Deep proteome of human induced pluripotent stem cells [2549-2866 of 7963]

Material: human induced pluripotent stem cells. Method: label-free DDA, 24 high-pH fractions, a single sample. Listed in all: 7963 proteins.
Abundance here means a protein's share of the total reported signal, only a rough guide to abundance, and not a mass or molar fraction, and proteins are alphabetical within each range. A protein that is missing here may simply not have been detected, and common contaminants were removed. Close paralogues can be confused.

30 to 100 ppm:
* AAR2
* AARS2
* ABCC1
* ACAD8
* ACTR10
* ADD3
* AFG2A
* AKAP8
* AKAP9
* ALCAM
* ALG2
* AMT
* ANK2
* ANXA3
* APPL1
* ARHGAP12
* ARHGAP8
* ARHGEF40
* ARMC9
* ARPC3
* ASH2L
* ATAD2
* ATG5
* ATP2B1
* ATP5PF
* ATP6AP1
* ATP6V1C1
* AUH
* BAG2
* BAIAP2L1
* BCKDHA
* BDH2
* BOD1
* C1GALT1
* CAMSAP3
* CAPN5
* CCDC51
* CCDC88A
* CD44
* CDC123
* CDCA2
* CDCA8
* CDK13
* CDK2AP1
* CDK5
* CDK9
* CEMIP2
* CENPVL1/CENPVL3
* CERT1
* CHD1L
* CHD2
* CHLSN
* CLCC1
* CNOT2
* COA7
* COASY
* COG2
* COMT
* COPS6
* COX20
* CWF19L2
* CYFIP2
* CYP20A1
* DAD1
* DCTN6
* DGCR8
* DHX16
* DHX33
* DIABLO
* DNA2
* DOCK6
* DOHH
* DYNLL1/DYNLL2
* ECD
* ECE1
* ECT2
* EDRF1
* EEF2K
* EIF2B2
* EIF2B5
* ENY2
* EP400
* ESF1
* ESYT2
* ETV6
* EXOSC3
* FAM114A2
* FAM193A
* FAM234A
* FAR1
* FARP1
* FECH
* FERMT2
* FRG1
* FRYL
* GABPA
* GALNT1
* GCC2
* GDI1
* GEMIN2
* GET4
* GGA3
* GIGYF1
* GK2
* GOLGA5
* GOPC
* GPATCH8
* GPHN
* GRAMD1A
* GSE1
* GSK3B
* GSKIP
* GTF2H2C
* GULP1
* HAGH
* HEATR5A
* HEATR5B
* HIBADH
* HMOX1
* HPF1
* HSDL1
* IGBP1
* IGFBP2
* INCENP
* ITPR3
* IWS1
* KCMF1
* KDM2A
* KDM2B
* KHDC4
* KIAA1671
* KIDINS220
* KRAS
* L1CAM
* LACTB
* LACTB2
* LAMP2
* LASP1
* LCK
* LCLAT1
* LGALSL
* LRAT
* LRATD2
* LSM2
* LSM7
* LYPLAL1
* MAGT1
* MAP2K7
* MCCC1
* MCTS1
* MED4
* METTL26
* MFF
* MIS18BP1
* MKLN1
* MMUT
* MORF4L2
* MPP2
* MRPL20
* MRPS24
* MRPS30
* MRPS5
* MSI1
* MSI2
* MTA1
* N4BP2
* NAXE
* NBN
* NCDN
* NCK2
* NCOR1
* NDUFA10
* NDUFA6
* NEMF
* NFATC2IP
* NHLRC2
* NIT1
* NMD3
* NPC1
* NRAS
* NSD2
* NSDHL
* OCRL
* ORC5
* OSBPL9
* P4HA1
* PAF1
* PAIP1
* PALS1
* PDHX
* PDLIM7
* PDZD11
* PFDN5
* PIPOX
* PKN1
* PKP2
* PLCH1
* PLD2
* PLS1
* PNKP
* PNPO
* POFUT2
* POLA1
* POLA2
* POLE
* POLR1G
* POLR2G
* POLR2H
* POLR3B
* POP4
* POU5F1
* PPIF
* PRKAR2A
* PRKD2
* PRORP
* PRPF39
* PSMB6
* PSMD9
* PSMG2
* PSMG3
* PTPN14
* PTPN2
* PTPRZ1
* PTRHD1
* PWP1
* PXN
* RACGAP1
* RAD54L2
* RAPGEF6
* RBM22
* RBM47
* REPIN1
* RPF1
* RPL13A/RPL13AP3
* RRP7A
* RRP8
* SAP130
* SCARB2
* SEC22B
* SELENBP1
* SEMA4C
* SEPTIN3
* SEZ6L2
* SFN
* SFRP1
* SIPA1L1
* SKP1
* SLC1A5
* SLC30A1
* SLC4A1AP
* SMAP1
* SMARCC2
* SMC6
* SNX9
* SOX2
* SPINDOC
* SRA1
* SRFBP1
* SRGAP2
* SRPRA
* SSR1
* STK24
* STK4
* STXBP1
* SYF2
* SYT6
* TAGLN
* TASOR
* TIGAR
* TIMELESS
* TKFC
* TLCD1
* TMA16
* TMEM11
* TMEM30A
* TMTC3
* TOMM20
* TOP3A
* TOR1AIP2
* TOR1B
* TRIML2
* TRMT11
* TRMT5
* TRNT1
* TTC17
* TTC27
* TTC9C
* TUBGCP3
* UAP1
* UBE2G1
* UBE3C
* UBL7
* UBQLN4
* UCHL5
* UCK2
* UFD1
* UFSP2
* UGT8
* UQCRB
* USP8
* VAPB
* VIM
* VPS41
* VTI1B
* VWA8
* WAC
* WDR26
* WDR45B
* WRN
* XPO6
* YAP1
* YME1L1
* ZC3H7A
* ZMYM3
* ZNF593
* ZNF787
* ZWILCH
* ZYG11B